Proteins co-purifying with tagged GEXP15 from Plasmodium falciparum late trophozoites and schizonts, compared with a parental-strain control

GEXP15 is a Plasmodium-specific nuclear protein that binds the catalytic subunit of protein phosphatase 1 through an RVxF motif and also carries a GYF-like protein-interaction domain. Blood-stage P. falciparum 3D7 parasites were engineered so that GEXP15 carries HA, GFP and a destabilization domain kept stable by trimethoprim in the medium. Soluble extracts of late trophozoites and schizonts were immunoprecipitated with anti-GFP nanobody beads, and the same procedure on the untagged parental strain marks proteins that stick to the beads regardless of the bait.

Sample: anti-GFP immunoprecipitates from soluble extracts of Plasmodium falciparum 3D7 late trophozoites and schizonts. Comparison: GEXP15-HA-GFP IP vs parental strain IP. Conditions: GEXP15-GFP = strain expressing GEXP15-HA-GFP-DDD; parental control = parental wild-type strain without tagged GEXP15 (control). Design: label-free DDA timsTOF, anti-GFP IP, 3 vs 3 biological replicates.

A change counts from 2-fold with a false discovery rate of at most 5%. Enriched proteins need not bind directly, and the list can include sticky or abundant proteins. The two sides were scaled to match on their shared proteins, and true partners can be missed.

Of 1016 proteins tested, 30 were enriched.

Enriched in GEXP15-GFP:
  PF3D7_1031600, protein GEXP15 — 410x, 3/3 agree
  PF3D7_1414800, small nuclear ribonucleoprotein-associated protein B, putative — 14x, 3/3 agree
  PF3D7_1142500, 60S ribosomal protein L28 — 10x, 3/3 agree
  PF3D7_1109900, 60S ribosomal protein L36 — 9x, 3/3 agree
  PF3D7_1130100, 60S ribosomal protein L38 — 7.8x, 3/3 agree
  PF3D7_1124900, 60S ribosomal protein L35, putative — 7.1x, 3/3 agree
  PF3D7_0519400, 40S ribosomal protein S24 — 6.5x, 3/3 agree
  PF3D7_1421200, 40S ribosomal protein S25 — 4.6x, 3/3 agree
  PF3D7_0405400, pre-mRNA-processing-splicing factor 8, putative — 4.6x, 3/3 agree
  PF3D7_0909800, small nuclear ribonucleoprotein Sm D3, putative — 4.4x, 3/3 agree
  PF3D7_0723900, RNA-binding protein, putative — 4.2x, 3/3 agree
  PF3D7_1358800, 40S ribosomal protein S15 — 4.1x, 3/3 agree
  PF3D7_0903900, 60S ribosomal protein L32 — 3.8x, 3/3 agree
  PF3D7_1409600, histidine phosphatase, putative — 3.8x, 3/3 agree
  PF3D7_1003800, U5 small nuclear ribonucleoprotein component, putative — 3.8x, 3/3 agree
  RPL37A, Large ribosomal subunit protein eL43 — 3.7x, 3/3 agree
  PF3D7_1342000, 40S ribosomal protein S6 — 3.7x, 3/3 agree
  PF3D7_1008800, nucleolar protein 5, putative — 3.4x, 3/3 agree
  PF3D7_0519700, FoP domain-containing protein, putative — 3.2x, 3/3 agree
  PF3D7_0822800, U5 small nuclear ribonucleoprotein 40 kDa protein, putative — 3.1x, 3/3 agree
  PF3D7_0312800, 60S ribosomal protein L26, putative — 2.9x, 3/3 agree
  PF3D7_1323400, 60S ribosomal protein L23 — 2.8x, 3/3 agree
  PF3D7_0823200, RNA-binding protein, putative — 2.8x, 3/3 agree
  PF3D7_1317800, 40S ribosomal protein S19 — 2.8x, 3/3 agree
  PF3D7_0813900, 40S ribosomal protein S16, putative — 2.5x, 3/3 agree
  PF3D7_1125500, small nuclear ribonucleoprotein Sm D1, putative — 2.5x, 3/3 agree
  PF3D7_1466400, AP2 domain transcription factor AP2-EXP — 2.3x, 3/3 agree
  PF3D7_1460300, 60S ribosomal protein L29, putative — 2.3x, 3/3 agree
  PF3D7_1105400, 40S ribosomal protein S4, putative — 2.1x, 3/3 agree

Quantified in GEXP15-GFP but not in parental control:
  PF3D7_1428400, WD and tetratricopeptide repeats protein 1, putative — 3/3 replicates

Apart from the bait itself, the enriched proteins are mostly ribosomal proteins of both subunits together with spliceosomal components such as Sm D1, Sm D3, pre-mRNA-processing factor 8 and U5 snRNP proteins, which points to GEXP15 associating with RNA-protein machinery. Histones also tend to be higher in the tagged-strain pull-downs, which may reflect the nuclear location of the bait or carryover of chromatin rather than direct binding. Phosphatase 1 itself was not among the enriched proteins.